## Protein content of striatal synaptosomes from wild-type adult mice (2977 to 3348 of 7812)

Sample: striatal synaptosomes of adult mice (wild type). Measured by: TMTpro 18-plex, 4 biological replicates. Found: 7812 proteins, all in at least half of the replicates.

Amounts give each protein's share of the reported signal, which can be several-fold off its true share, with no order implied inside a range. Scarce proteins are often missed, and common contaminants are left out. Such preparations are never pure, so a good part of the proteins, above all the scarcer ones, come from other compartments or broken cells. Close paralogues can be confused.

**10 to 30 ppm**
RIKEN cDNA 5031439G07 gene (5031439G07Rik); ATP-binding cassette sub-family D member 2 (Abcd2): annotated in: peroxisome; ATP-binding cassette sub-family F member 2 (Abcf2); ABI gene family member 3 (Abi3): annotated in: cytoplasm; Lysosomal acid phosphatase (Acp2): annotated in: lysosome; Malonate--CoA ligase ACSF3, mitochondrial (Acsf3): annotated in: mitochondrion; Acetyl-coenzyme A synthetase 2-like, mitochondrial (Acss1): annotated in: mitochondrion; Disintegrin and metalloproteinase domain-containing protein 10 (Adam10): annotated in: cell membrane and Golgi; Adenylate cyclase type 3 (Adcy3): annotated in: cell membrane and cell projection; Adhesion G protein-coupled receptor B1 (Adgrb1): annotated in: cell membrane and cell projection; Adhesion G protein-coupled receptor B3 (Adgrb3): annotated in: cell membrane; Adhesion G protein-coupled receptor L2 (Adgrl2); 2-aminoethanethiol dioxygenase (Ado); AHNAK nucleoprotein (desmoyokin) (Ahnak); Adenylate kinase isoenzyme 5 (Ak5): annotated in: cytoplasm; A-kinase anchor protein 9 (Akap9): annotated in: Golgi and cytoplasm; Chitobiosyldiphosphodolichol beta-mannosyltransferase (Alg1): annotated in: endoplasmic reticulum; Dol-P-Glc:Glc(2)Man(9)GlcNAc(2)-PP-Dol alpha-1,2-glucosyltransferase (Alg10b): annotated in: endoplasmic reticulum; Ankyrin repeat and SAM domain containing 1 (Anks1); Anillin (Anln): annotated in: nucleus and cytoplasm; Anoctamin-3 (Ano3): annotated in: cell membrane; Amyloid-beta A4 precursor protein-binding family A member 1 (Apba1): annotated in: cytoplasm and perinuclear region; Apolipoprotein A-I (Apoa1): annotated in: secreted; Rho GTPase-activating protein 25 (Arhgap25); Rho GTPase-activating protein 32 (Arhgap32): annotated in: postsynaptic density and cell projection.
ADP-ribosylation factor-like protein 3 (Arl3): annotated in: Golgi and cytoplasm; ARL-6 interacting protein-3 (Arl6ip3); Armadillo repeat-containing protein 6 (Armc6); LisH domain-containing protein ARMC9 (Armc9): annotated in: cytoplasm and cytoskeleton; Damage-control phosphatase ARMT1 (Armt1); Arylsulfatase I (Arsi): annotated in: secreted and endoplasmic reticulum; Acid-sensing ion channel 1 (Asic1): annotated in: cell membrane and postsynaptic cell membrane; Phospholipid-transporting ATPase (Atp8b4); Attractin (Atrn): annotated in: cell membrane; BAI1-associated protein 3 (Baiap3): annotated in: cytoplasm and cytosol; Branched-chain-amino-acid aminotransferase, mitochondrial (Bcat2): annotated in: mitochondrion; Bridging integrator 3 (Bin3): annotated in: cytoplasm and cytoskeleton; Bridge-like lipid transfer protein family member 1 (Bltp1): annotated in: cell membrane and endoplasmic reticulum; bMERB domain-containing protein 1 (Bmerb1); Bone morphogenetic protein receptor type-2 (Bmpr2): annotated in: cell membrane; BolA-like protein 2 (Bola2): annotated in: cytoplasm and nucleus; Golgi-resident adenosine 3',5'-bisphosphate 3'-phosphatase (Bpnt2): annotated in: Golgi; BMP/retinoic acid-inducible neural-specific protein 1 (Brinp1): annotated in: cytoplasm; Tyrosine-protein kinase BTK (Btk): annotated in: cytoplasm and cell membrane; eIF5-mimic protein 1 (Bzw2): annotated in: cytoplasm; Complement C1q tumor necrosis factor-related protein 4 (C1qtnf4): annotated in: secreted; Calumenin (Calu): annotated in: endoplasmic reticulum and Golgi; Calcium-regulated heat stable protein 1 (Carhsp1): annotated in: cytoplasm and p-body; Girdin (Ccdc88a): annotated in: cell membrane and cytoplasm; Vacuolar fusion protein CCZ1 homolog (Ccz1): annotated in: lysosome.
ADP-ribosyl cyclase/cyclic ADP-ribose hydrolase 1 (Cd38): annotated in: membrane; Cadherin-4 (Cdh4): annotated in: cell membrane; Cell death-inducing p53-target protein 1 (Cdip1): annotated in: late endosome membrane and lysosome; CDK5 regulatory subunit-associated protein 3 (Cdk5rap3): annotated in: endoplasmic reticulum and cytoplasm; Cyclin-dependent kinase-like 5 (Cdkl5); Choline O-acetyltransferase (Chat); Charged multivesicular body protein 1a (Chmp1a): annotated in: cytoplasm and endosome membrane; H(+)/Cl(-) exchange transporter 6 (Clcn6): annotated in: late endosome membrane; CAP-Gly domain-containing linker protein 3 (Clip3): annotated in: cell membrane and cytoplasm; Calmin (Clmn): annotated in: membrane and cytoplasm; Metal transporter CNNM2 (Cnnm2): annotated in: cell membrane; Contactin-3 (Cntn3): annotated in: cell membrane; Contactin-6 (Cntn6): annotated in: cell membrane; Contactin-associated protein-like 4 (Cntnap4): annotated in: presynaptic cell membrane; Coatomer subunit beta' (Copb2): annotated in: cytoplasm and cytosol; Quinone oxidoreductase-like protein 2 (Cryzl2); CXXC motif containing zinc binding protein (Czib); Diacylglycerol lipase-alpha (Dagla): annotated in: cell membrane and cell projection; DCN1-like protein 3 (Dcun1d3): annotated in: cell membrane and cytoplasm; Neuronal migration protein doublecortin (Dcx): annotated in: cytoplasm and cell projection; Phospholipase DDHD1 (Ddhd1): annotated in: cytoplasm; RNA helicase (Ddx17); Diacylglycerol kinase eta (Dgkh): annotated in: cytoplasm and cell membrane; Diacylglycerol kinase (Dgkz); Dihydroorotate dehydrogenase (quinone), mitochondrial (Dhodh): annotated in: mitochondrion.
Dehydrogenase/reductase SDR family member 7 (Dhrs7): annotated in: endoplasmic reticulum; Dixin (Dixdc1): annotated in: cell junction and focal adhesion; Distal membrane-arm assembly complex protein 1 (Dmac1): annotated in: mitochondrion; ATP synthase subunit s, mitochondrial (Dmac2l): annotated in: mitochondrion; Dynein axonemal heavy chain 17 (Dnah17): annotated in: cytoplasm and cytoskeleton; Dedicator of cytokinesis protein 10 (Dock10): annotated in: nucleus and cytoplasm; Dedicator of cytokinesis protein 3 (Dock3): annotated in: cytoplasm; D-aminoacyl-tRNA deacylase 2 (Dtd2): annotated in: cytoplasm; Thymidylate kinase (Dtymk); Evolutionarily conserved signaling intermediate in Toll pathway, mitochondrial (Ecsit): annotated in: cytoplasm and nucleus; Endothelial differentiation-related factor 1 (Edf1): annotated in: cytoplasm and nucleus; Elongation factor-like GTPase 1 (Efl1); Ephrin-B3 (Efnb3): annotated in: membrane; Eukaryotic translation initiation factor 3 subunit E (Eif3e): annotated in: cytoplasm and nucleus; Eukaryotic translation initiation factor 3 subunit F (Eif3f): annotated in: cytoplasm; Eukaryotic translation initiation factor 3 subunit G (Eif3g): annotated in: cytoplasm and nucleus; Eukaryotic translation initiation factor 3 subunit H (Eif3h): annotated in: cytoplasm; Protein phosphatase 1 regulatory subunit 29 (Elfn2): annotated in: membrane; ER membrane protein complex subunit 8 (Emc8): annotated in: endoplasmic reticulum; Emerin (Emd): annotated in: nucleus; Ephrin type-A receptor 3 (Epha3): annotated in: cell membrane and secreted; Ephrin type-A receptor 7 (Epha7): annotated in: cell membrane; Ephrin type-B receptor 1 (Ephb1): annotated in: cell membrane and early endosome membrane; Ephrin type-B receptor 3 (Ephb3): annotated in: cell membrane and cell projection; Endoplasmic reticulum metallopeptidase 1 (Ermp1): annotated in: endoplasmic reticulum.
Ena/VASP-like protein (Evl): annotated in: cytoplasm and cytoskeleton; Exonuclease 1 (Exo1): annotated in: nucleus; Exocyst complex component 6B (Exoc6b); Fatty acid-binding protein, brain (Fabp7): annotated in: cytoplasm; Protein FAM171A2 (Fam171a2): annotated in: membrane; Protein FAM234B (Fam234b): annotated in: membrane and Golgi; rRNA 2'-O-methyltransferase fibrillarin (Fbl): annotated in: nucleus and nucleolus; FAD synthase (Flad1): annotated in: cytoplasm; Formin-like protein 1 (Fmnl1): annotated in: cytoplasm and cell membrane; Ketosamine-3-kinase (Fn3krp); Formin-binding protein 1-like (Fnbp1l); Glutamate carboxypeptidase 2 (Folh1): annotated in: cell membrane; Tyrosine-protein kinase FRK (Frk): annotated in: cytoplasm and nucleus; Far upstream element-binding protein 1 (Fubp1): annotated in: nucleus; Far upstream element (FUSE)-binding protein 3 (Fubp3); FXYD domain-containing ion transport regulator 6 (Fxyd6): annotated in: cell membrane; Polypeptide N-acetylgalactosaminyltransferase 13 (Galnt13): annotated in: Golgi; 1,4-alpha-glucan-branching enzyme (Gbe1); Glutamate--cysteine ligase regulatory subunit (Gclm); Glycerophosphodiester phosphodiesterase 1 (Gde1): annotated in: cell membrane and cytoplasmic vesicle membrane; GDNF family receptor alpha-1 (Gfra1): annotated in: cell membrane and Golgi; Geranylgeranyl pyrophosphate synthase (Ggps1): annotated in: cytoplasm and perinuclear region; Predicted gene 11639 (Gm11639); Predicted gene, 49948 (Gm49948); 60S ribosomal protein L7a (Gm5766).
Golgin subfamily A member 7 (Golga7): annotated in: Golgi; Golgi reassembly-stacking protein 1 (Gorasp1): annotated in: Golgi; Golgi reassembly-stacking protein 2 (Gorasp2): annotated in: Golgi and endoplasmic reticulum; Glypican-4 (Gpc4): annotated in: cell membrane and secreted; Glutamate receptor ionotropic, kainate 2 (Grik2): annotated in: cell membrane and postsynaptic cell membrane; GRIP1-associated protein 1 (Gripap1); Beta-adrenergic receptor kinase 1 (Grk2): annotated in: cytoplasm and cell membrane; Glutathione S-transferase A3 (Gsta3): annotated in: cytoplasm; General transcription factor 3C polypeptide 4 (Gtf3c4): annotated in: nucleus; Histocompatibility 13 (H13); HCLS1-associated protein X-1 (Hax1): annotated in: mitochondrion and endoplasmic reticulum; Holocytochrome c-type synthase (Hccs): annotated in: mitochondrion and membrane; Histone deacetylase 9 (Hdac9): annotated in: nucleus; Hepatoma-derived growth factor (Hdgf): annotated in: nucleus and cytoplasm; HEAT repeat-containing protein 5B (Heatr5b): annotated in: cytoplasm and perinuclear region; Signal peptide peptidase (Hm13): annotated in: endoplasmic reticulum and membrane; Heterogeneous nuclear ribonucleoprotein A/B (Hnrnpab): annotated in: nucleus and cytoplasm; Protein Hook homolog 3 (Hook3): annotated in: cytoplasm and cytoskeleton; Isopentenyl-diphosphate Delta-isomerase 1 (Idi1): annotated in: peroxisome; Interleukin-1 receptor accessory protein-like 1 (Il1rapl1): annotated in: cell membrane and cytoplasm; Immunoglobulin-like domain-containing receptor 2 (Ildr2): annotated in: endoplasmic reticulum and cell junction; Inverted formin-2 (Inf2): annotated in: cytoplasm and perinuclear region; Isochorismatase domain-containing protein 1 (Isoc1); Integrin alpha-V (Itgav): annotated in: cell membrane and cell junction; Integrin beta-1 (Itgb1): annotated in: cell membrane and cell projection.
Integral membrane protein 2B (Itm2b): annotated in: Golgi and cell membrane; Potassium voltage-gated channel subfamily KQT member 3 (Kcnq3): annotated in: cell membrane; 3-ketodihydrosphingosine reductase (Kdsr): annotated in: endoplasmic reticulum; Kinesin-like protein KIF3A (Kif3a): annotated in: cytoplasm and cytoskeleton; Kynurenine--oxoglutarate transaminase 1 (Kyat1): annotated in: cytoplasm and cytosol; Ragulator complex protein LAMTOR3 (Lamtor3): annotated in: late endosome membrane; Lysocardiolipin acyltransferase 1 (Lclat1): annotated in: endoplasmic reticulum; LETM1 domain-containing protein 1 (Letmd1): annotated in: mitochondrion and nucleus; MKIAA0205 protein (Lpgat1); Leucine-rich repeat-containing protein 4 (Lrrc4): annotated in: membrane and postsynaptic cell membrane; Leucine-rich repeat-containing protein 4B (Lrrc4b): annotated in: membrane and presynaptic cell membrane; Volume-regulated anion channel subunit LRRC8C (Lrrc8c): annotated in: cell membrane and endoplasmic reticulum; Luc7-like protein 3 (Luc7l3): annotated in: nucleus; Leucine zipper protein 1 (Luzp1): annotated in: cytoplasm and cytoskeleton; LYR motif-containing protein 4 (Lyrm4): annotated in: mitochondrion and nucleus; Leucine zipper transcription factor-like protein 1 (Lztfl1): annotated in: cytoplasm; Leucine zipper putative tumor suppressor 1 (Lzts1): annotated in: cytoplasm and cell membrane; Membrane-associated guanylate kinase, WW and PDZ domain-containing protein 1 (Magi1): annotated in: cytoplasm and cell membrane; Dual specificity mitogen-activated protein kinase kinase 6 (Map2k6): annotated in: nucleus and cytoplasm; Mitogen-activated protein kinase kinase kinase 3 (Map3k3); MARCKS-related protein (Marcksl1): annotated in: cytoplasm and cytoskeleton; Methionine adenosyltransferase 2 subunit beta (Mat2b); Acyl-coenzyme A thioesterase MBLAC2 (Mblac2): annotated in: endoplasmic reticulum and cell membrane; Cell surface glycoprotein MUC18 (Mcam): annotated in: membrane; Mapk-regulated corepressor-interacting protein 1 (Mcrip1): annotated in: nucleus and cytoplasm.
Methionine aminopeptidase 2 (Metap2): annotated in: cytoplasm; Major facilitator superfamily domain-containing protein 4A (Mfsd4a): annotated in: membrane; Transport and Golgi organization protein 1 homolog (Mia3): annotated in: endoplasmic reticulum; Malonyl-CoA decarboxylase, mitochondrial (Mlycd): annotated in: cytoplasm and mitochondrion; MAGUK p55 subfamily member 7 (Mpp7): annotated in: membrane and lateral cell membrane; Large ribosomal subunit protein bL12m (Mrpl12): annotated in: mitochondrion; Large ribosomal subunit protein bL28m (Mrpl28): annotated in: mitochondrion; Large ribosomal subunit protein uL3m (Mrpl3): annotated in: mitochondrion; Large ribosomal subunit protein mL45 (Mrpl45): annotated in: mitochondrion; Small ribosomal subunit protein mS27 (Mrps27): annotated in: cytoplasm and mitochondrion; Large ribosomal subunit protein mL65 (Mrps30): annotated in: mitochondrion; Small ribosomal subunit protein mS35 (Mrps35): annotated in: mitochondrion; Small ribosomal subunit protein uS9m (Mrps9): annotated in: mitochondrion; Magnesium transporter MRS2 homolog, mitochondrial (Mrs2): annotated in: mitochondrion; Mitochondrial peptide methionine sulfoxide reductase (Msra): annotated in: mitochondrion and cytoplasm; Phosphatidylinositol-3,5-bisphosphate 3-phosphatase MTMR2 (Mtmr2): annotated in: cytoplasm and early endosome membrane; Myosin-1 (Myh1): annotated in: cytoplasm and myofibril; Unconventional myosin-Ia (Myo1a); Unconventional myosin-Ic (Myo1c): annotated in: cytoplasm and nucleus; Myogenesis-regulating glycosidase (Myorg): annotated in: nucleus and endoplasmic reticulum; Nascent polypeptide-associated complex subunit alpha, muscle-specific form (Naca): annotated in: cytoplasm and nucleus; N-acetylneuraminate-9-phosphate synthase (Nans): annotated in: cytoplasm; Cytoplasmic protein NCK2 (Nck2): annotated in: cytoplasm and endoplasmic reticulum; Arginine-hydroxylase NDUFAF5, mitochondrial (Ndufaf5): annotated in: mitochondrion; Nucleolar MIF4G domain-containing protein 1 (Nom1): annotated in: nucleus and nucleolus.
NPC intracellular cholesterol transporter 1 (Npc1): annotated in: late endosome membrane and lysosome; Neuronal pentraxin chromo domain (Npcd); Nuclear protein localization protein 4 homolog (Nploc4): annotated in: cytoplasm and cytosol; Neuronal pentraxin-2 (Nptx2): annotated in: secreted; NMDA receptor synaptonuclear signaling and neuronal migration factor (Nsmf): annotated in: nucleus and cytoplasm; NudC domain-containing protein 1 (Nudcd1): annotated in: cytoplasm and nucleus; Diphosphoinositol polyphosphate phosphohydrolase 3-alpha (Nudt10): annotated in: cytoplasm; ADP-ribose pyrophosphatase, mitochondrial (Nudt9): annotated in: mitochondrion; Nuclear pore complex protein Nup155 (Nup155): annotated in: nucleus and nuclear pore complex; Noelin-2 (Olfm2); Oxysterol-binding protein 2 (Osbp2): annotated in: membrane and cytoplasmic vesicle; Oxysterol-binding protein-related protein 9 (Osbpl9): annotated in: late endosome membrane and Golgi; Otoferlin (Otof): annotated in: cytoplasmic vesicle and secretory vesicle; Oxidoreductase NAD-binding domain-containing protein 1 (Oxnad1); Platelet-activating factor acetylhydrolase IB subunit alpha1 (Pafah1b3): annotated in: cytoplasm; Pterin-4-alpha-carbinolamine dehydratase (Pcbd1): annotated in: cytoplasm and nucleus; Pterin-4-alpha-carbinolamine dehydratase 2 (Pcbd2); Protocadherin 9 (Pcdh9); Pcdhgc5 protein (Pcdhgc5); Proliferating cell nuclear antigen (Pcna): annotated in: nucleus; Purkinje cell protein 4-like protein 1 (Pcp4l1); 28 kDa heat- and acid-stable phosphoprotein (Pdap1); Programmed cell death protein 5 (Pdcd5); Proenkephalin-B (Pdyn): annotated in: secreted; PDZ domain-containing protein 8 (Pdzd8): annotated in: endoplasmic reticulum.
Peroxisomal membrane protein PEX14 (Pex14): annotated in: peroxisome; GPI inositol-deacylase (Pgap1): annotated in: endoplasmic reticulum; 6-phosphogluconolactonase (Pgls): annotated in: cytoplasm; Phagosome assembly factor 1 (Phaf1): annotated in: cytoplasm and preautophagosomal structure; PHD finger protein 20 (Phf20): annotated in: nucleus; GPI-anchor transamidase (Pigk): annotated in: endoplasmic reticulum; GPI-anchor transamidase component PIGT (Pigt): annotated in: endoplasmic reticulum; Phosphoinositide 3-kinase regulatory subunit 4 (Pik3r4): annotated in: late endosome and cytoplasmic vesicle; Membrane-associated phosphatidylinositol transfer protein 2 (Pitpnm2): annotated in: endomembrane system and cytoplasm; Platelet-activating factor acetylhydrolase (Pla2g7): annotated in: secreted and extracellular space; Plasminogen receptor (KT) (Plgrkt): annotated in: cell membrane; Perilipin-3 (Plin3): annotated in: lipid droplet and endosome membrane; Phospholipid phosphatase-related protein type 1 (Plppr1): annotated in: cell membrane and cell projection; Plexin-B3 (Plxnb3): annotated in: cell membrane; Protein O-linked-mannose beta-1,4-N-acetylglucosaminyltransferase 2 (Pomgnt2): annotated in: endoplasmic reticulum; Protein-serine/threonine phosphatase (Ppm1b); Protein phosphatase 1 regulatory subunit 12C (Ppp1r12c): annotated in: cytoplasm and cytoskeleton; Apoptosis-stimulating of p53 protein 1 (Ppp1r13b): annotated in: cytoplasm and nucleus; Protein phosphatase 1 regulatory inhibitor subunit 16B (Ppp1r16b): annotated in: cell membrane and nucleus; Serine/threonine-protein phosphatase 4 catalytic subunit (Ppp4c): annotated in: cytoplasm and nucleus; Serine/threonine-protein phosphatase 6 regulatory subunit 2 (Ppp6r2); Protein phosphatase PTC7 homolog (Pptc7): annotated in: mitochondrion; 5'-AMP-activated protein kinase catalytic subunit alpha-1 (Prkaa1): annotated in: cytoplasm and nucleus; Protein arginine N-methyltransferase 5 (Prmt5): annotated in: cytoplasm and nucleus; Protein PRRC2A (Prrc2a): annotated in: cytoplasm and nucleus.
Protein PRRC2C (Prrc2c): annotated in: cytoplasm and stress granule; 26S proteasome non-ATPase regulatory subunit 7 (Psmd7); Phosphatidylserine synthase 1 (Ptdss1): annotated in: endoplasmic reticulum; Phosphatidylinositol 3,4,5-trisphosphate 3-phosphatase and dual-specificity protein phosphatase PTEN (Pten): annotated in: cytoplasm and nucleus; Prostaglandin reductase 2 (Ptgr2): annotated in: cytoplasm; Phosphatidylglycerophosphatase and protein-tyrosine phosphatase 1 (Ptpmt1): annotated in: mitochondrion; Protein kinase domain-containing protein (Q3V398); Ras-related protein Rab-31 (Rab31): annotated in: early endosome and Golgi; Rab3c; Ras-related protein Rab-9B (Rab9b): annotated in: cell membrane and cytoplasmic vesicle; Ral GTPase-activating protein subunit beta (Ralgapb); Ran GTPase-activating protein 1 (Rangap1): annotated in: cytoplasm and nucleus; Ras GTPase-activating protein 4 (Rasa4): annotated in: cytoplasm and cytosol; RalBP1-associated Eps domain-containing protein 2 (Reps2); Mitochondrial Rho GTPase 2 (Rhot2): annotated in: mitochondrion; RAB7A-interacting MON1-CCZ1 complex subunit 1 (Rimoc1): annotated in: cytoplasm and cytosol; Ras and Rab interactor 1 (Rin1): annotated in: cytoplasm and membrane; E3 ubiquitin-protein ligase RNF14 (Rnf14): annotated in: cytoplasm and nucleus; RNA-binding protein Ro60 (RO60): annotated in: cytoplasm; Large ribosomal subunit protein eL22 (Rpl22): annotated in: cytoplasm; Small ribosomal subunit protein eS17 (Rps17): annotated in: cytoplasm and nucleus; Small ribosomal subunit protein eS25 (Rps25): annotated in: cytoplasm; Ribosomal protein S6 kinase alpha-1 (Rps6ka1): annotated in: nucleus and cytoplasm; Ribosomal protein S6 kinase alpha-2 (Rps6ka2): annotated in: nucleus and cytoplasm; Ribosomal protein S6 kinase alpha-3 (Rps6ka3): annotated in: nucleus and cytoplasm.
Ras-related GTP-binding protein A (Rraga): annotated in: cytoplasm and nucleus; RNA transcription, translation and transport factor protein (RTRAF): annotated in: nucleus and cytoplasm; RUN domain-containing protein 3B (Rundc3b); Ryanodine receptor 1 (Ryr1): annotated in: sarcoplasmic reticulum membrane; Sphingosine 1-phosphate receptor 5 (S1pr5): annotated in: cell membrane; SUMO-activating enzyme subunit 1 (Sae1): annotated in: nucleus; Ribosome maturation protein SBDS (Sbds): annotated in: cytoplasm and nucleus; SCY1-like protein 2 (Scyl2): annotated in: cytoplasmic vesicle and clathrin-coated vesicle; Syndecan-3 (Sdc3): annotated in: cell membrane; Syndecan-4 (Sdc4): annotated in: membrane and secreted; Succinate dehydrogenase [ubiquinone] cytochrome b small subunit, mitochondrial (Sdhd): annotated in: mitochondrion; Protein SEC13 homolog (Sec13): annotated in: cytoplasmic vesicle and copii-coated vesicle membrane; Serine incorporator 1 (Serinc1): annotated in: endoplasmic reticulum; Serine incorporator 3 (Serinc3): annotated in: cell membrane and Golgi; SH2B adapter protein 1 (Sh2b1): annotated in: cytoplasm and membrane; Serine hydroxymethyltransferase, mitochondrial (Shmt2): annotated in: mitochondrion and cytoplasm; Protein Shroom2 (Shroom2): annotated in: apical cell membrane and cell junction; SID1 transmembrane family member 2 (Sidt2): annotated in: lysosome and cell membrane; NAD-dependent protein deacetylase sirtuin-3 (Sirt3): annotated in: mitochondrion and cytoplasm; Uncharacterized protein SKI (SKI); Sodium-dependent phosphate transporter 2 (Slc20a2): annotated in: cell membrane and apical cell membrane; Mitochondrial dicarboxylate carrier (Slc25a10): annotated in: mitochondrion; Solute carrier family 25 member 33 (Slc25a33): annotated in: mitochondrion; Zinc transporter 6 (Slc30a6): annotated in: Golgi; Anion exchange protein 3 (Slc4a3): annotated in: cell membrane.
Asc-type amino acid transporter 1 (Slc7a10): annotated in: cell membrane; Sodium/calcium exchanger 3 (Slc8a3): annotated in: cell membrane and perikaryon; SRA stem-loop-interacting RNA-binding protein, mitochondrial (Slirp): annotated in: mitochondrion and nucleus; Guanine nucleotide exchange protein SMCR8 (Smcr8): annotated in: cytoplasm and nucleus; Snurportin-1 (Snupn): annotated in: nucleus and cytoplasm; SNW domain-containing protein 1 (Snw1): annotated in: nucleus; Spartin (Spart): annotated in: cytoplasm and midbody; Spermatogenesis-associated protein 2-like protein (Spata2l); Cytospin-A (Specc1l): annotated in: cytoplasm and cytoskeleton; Sprouty-related, EVH1 domain-containing protein 1 (Spred1): annotated in: cell membrane and membrane; Signal recognition particle receptor subunit alpha (Srpra): annotated in: endoplasmic reticulum; Lupus La protein homolog (Ssb): annotated in: nucleus; Translocon-associated protein subunit beta (Ssr2): annotated in: endoplasmic reticulum; Translocon-associated protein subunit gamma (Ssr3): annotated in: endoplasmic reticulum; Translocon-associated protein subunit delta (Ssr4): annotated in: endoplasmic reticulum; Serine/threonine-protein kinase 33 (Stk33): annotated in: cytoplasm and cytoskeleton; Syntaxin-4 (Stx4): annotated in: cell membrane and cell projection; Syntaxin-binding protein 3 (Stxbp3): annotated in: cytoplasm and cytosol; Small ubiquitin-related modifier 2 (Sumo2): annotated in: nucleus and pml body; Synaptotagmin-11 (Syt11): annotated in: cytoplasmic vesicle membrane and perikaryon; Serine/threonine-protein kinase TAO3 (Taok3): annotated in: cytoplasm and cell membrane; TAR DNA-binding protein 43 (Tardbp): annotated in: nucleus and cytoplasm; Tubulin-specific chaperone E (Tbce): annotated in: cytoplasm and cytoskeleton; Teneurin-1 (Tenm1): annotated in: cell membrane and cytoplasm; Mitochondrial import inner membrane translocase subunit Tim13 (Timm13): annotated in: mitochondrion.
Mitochondrial import inner membrane translocase subunit Tim22 (Timm22): annotated in: mitochondrion; Mitochondrial import inner membrane translocase subunit Tim29 (Timm29): annotated in: mitochondrion; Thymidine kinase 2, mitochondrial (Tk2): annotated in: mitochondrion; Transmembrane and coiled-coil domains protein 2 (Tmcc2): annotated in: endoplasmic reticulum; Transmembrane emp24 domain-containing protein 5 (Tmed5): annotated in: endoplasmic reticulum and Golgi; Tomoregulin-1 (Tmeff1): annotated in: cell membrane; Transmembrane protein 132B (Tmem132b); Tumor protein D53 (Tpd52l1); Trafficking protein particle complex subunit 4 (Trappc4): annotated in: postsynaptic cell membrane and Golgi; Trafficking protein particle complex subunit 6B (Trappc6b): annotated in: Golgi and endoplasmic reticulum; Trafficking protein particle complex 8 (Trappc8); E3 ubiquitin-protein ligase TRIM32 (Trim32): annotated in: cytoplasm; Transient receptor potential cation channel subfamily M member 2 (Trpm2): annotated in: cell membrane and perikaryon; Hamartin (Tsc1): annotated in: lysosome and cytoplasm; Tuberin (Tsc2); TSC22 domain family protein 2 (Tsc22d2); TSC22 domain family protein 3 (Tsc22d3): annotated in: cytoplasm and nucleus; TSC22 domain family protein 4 (Tsc22d4): annotated in: nucleus and cytoplasm; Translin-associated protein X (Tsnax): annotated in: cytoplasm and perinuclear region; Tubulin gamma-1 chain (Tubg1): annotated in: cytoplasm and cytoskeleton; Dolichyl-diphosphooligosaccharide--protein glycosyltransferase subunit TUSC3 (Tusc3): annotated in: endoplasmic reticulum; Thioredoxin domain-containing protein 12 (Txndc12): annotated in: endoplasmic reticulum; Ubiquitin-like modifier-activating enzyme 5 (Uba5): annotated in: cytoplasm and nucleus; Ubiquitin-protein ligase E3B (Ube3b): annotated in: postsynaptic density; Ubiquitin-protein ligase E3C (Ube3c).
Ubiquitin-like protein 3 (Ubl3): annotated in: cell membrane; uc012cef.1; Uridine-cytidine kinase-like 1 (Uckl1): annotated in: cytoplasm and nucleus; 2-hydroxyacylsphingosine 1-beta-galactosyltransferase (Ugt8): annotated in: membrane and endoplasmic reticulum; Ubiquinol-cytochrome c reductase complex assembly factor 2 (Uqcc2): annotated in: mitochondrion; Ubiquitin carboxyl-terminal hydrolase 10 (Usp10): annotated in: cytoplasm and nucleus; Valyl-tRNA synthetase (Vars); Valine--tRNA ligase (Vars1); Vascular cell adhesion protein 1 (Vcam1): annotated in: cell membrane and secreted; Vacuolar protein sorting-associated protein 18 homolog (Vps18): annotated in: late endosome membrane and lysosome; Vacuolar protein sorting-associated protein 4B (Vps4b): annotated in: late endosome membrane; von Willebrand factor A domain-containing protein 5A (Vwa5a); Actin-binding protein WASF2 (Wasf2): annotated in: cytoplasm and cytoskeleton; WASH complex subunit 2 (Washc2): annotated in: early endosome membrane and cell membrane; WASH complex subunit 5 (Washc5): annotated in: cytoplasm and cytosol; WAS/WASL-interacting protein family member 2 (Wipf2): annotated in: cytoplasm and cytoskeleton; NEDD4-like E3 ubiquitin-protein ligase WWP1 (Wwp1): annotated in: cytoplasm and cell membrane; Tyrosine--tRNA ligase, mitochondrial (Yars2): annotated in: mitochondrion; ATP-dependent zinc metalloprotease YME1L1 (Yme1l1): annotated in: mitochondrion; Palmitoyltransferase ZDHHC5 (Zdhhc5): annotated in: cell membrane; NFX1-type zinc finger-containing protein 1 (Znfx1): annotated in: mitochondrion and cytoplasm; Outer kinetochore KNL1 complex subunit ZWINT (Zwint): annotated in: nucleus and chromosome.